## GPI13, GPI ethanolamine phosphate transferase 3, Saccharomyces cerevisiae

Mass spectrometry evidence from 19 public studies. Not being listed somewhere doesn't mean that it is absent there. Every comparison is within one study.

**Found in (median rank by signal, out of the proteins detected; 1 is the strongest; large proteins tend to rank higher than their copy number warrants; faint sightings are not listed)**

cultured cells [no. 2500 of 4000 (15 studies, middle half 2100 to 2600)]

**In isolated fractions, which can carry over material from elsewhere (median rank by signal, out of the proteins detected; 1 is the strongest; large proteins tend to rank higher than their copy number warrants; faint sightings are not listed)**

cultured cells, ER membranes, Elo3 immunoisolation [no. 200 of 2100 (1 study)]
cultured cells, ER membranes, Rtn1 immunoisolation [no. 410 of 1600 (1 study)]
cultured cells, vacuolar membrane [no. 590 of 2600 (1 study)]
cultured cells, nucleus [no. 1000 of 3400 (1 study)]

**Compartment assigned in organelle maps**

endoplasmic reticulum [yeast cells]

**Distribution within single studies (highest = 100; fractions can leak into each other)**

fractions of cultured cells: ER membranes, Rtn1 immunoisolation 100, carbonate-washed membranes 18, crude membranes 7, whole 4
fractions of cultured cells: 6,000 g pellet 100, 3,000 g pellet 85, 1,000 g pellet 69, 12,000 g pellet 44, down to 24,000 g pellet 4

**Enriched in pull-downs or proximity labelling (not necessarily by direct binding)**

ALFA-tagged Lcb1 pull-down vs untagged control pull-down — anti-ALFA pull-downs from Saccharomyces cerevisiae cells — 3× (n=3)

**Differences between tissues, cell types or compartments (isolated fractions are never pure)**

Elo3-isolated ER membranes vs whole cell lysate — Saccharomyces cerevisiae cells expressing Elo3 bait grown in SCD complete medium — 22× higher (n=3)
Rtn1-isolated ER membranes vs whole cell lysate — Saccharomyces cerevisiae cells expressing Rtn1 bait grown in SCD complete medium — 19× higher (n=3)